Canis lupus Alpha-1-acid glycoprotein (LOC100685620)

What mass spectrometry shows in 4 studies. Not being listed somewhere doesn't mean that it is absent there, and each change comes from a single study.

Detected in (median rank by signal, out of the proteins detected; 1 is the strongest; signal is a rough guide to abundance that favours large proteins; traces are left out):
  cerebrospinal fluid	rank 43 of 1000 (1 study)
  blood plasma	rank 42 of 220 (1 study)
  mammary gland stroma	rank 100 of 160 (1 study)

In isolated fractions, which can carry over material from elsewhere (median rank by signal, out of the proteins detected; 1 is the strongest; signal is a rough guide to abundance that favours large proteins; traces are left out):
  cerebrospinal fluid, depleted of abundant proteins	rank 64 of 1100 (1 study)
  cerebrospinal fluid, SEC fraction 5	rank 97 of 1200 (1 study)
  cerebrospinal fluid, extracellular vesicles	rank 170 of 1300 (1 study)
  cerebrospinal fluid, SEC fraction 4	rank 320 of 1100 (1 study)

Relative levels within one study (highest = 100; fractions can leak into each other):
  fractions of cerebrospinal fluid: whole 100, depleted of abundant proteins 47, SEC fraction 5 36, extracellular vesicles 11, down to SEC fraction 4 3

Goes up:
  serum of domestic dogs | uncomplicated babesiosis vs healthy | 2.3x (n=18)
  serum of domestic dogs | complicated babesiosis vs healthy | 3.3x (n=14)

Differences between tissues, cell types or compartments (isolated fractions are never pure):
  pooled cerebrospinal fluid from dogs | SEC fraction 3 (EV-enriched) vs intact CSF | 7.4x lower (n=3)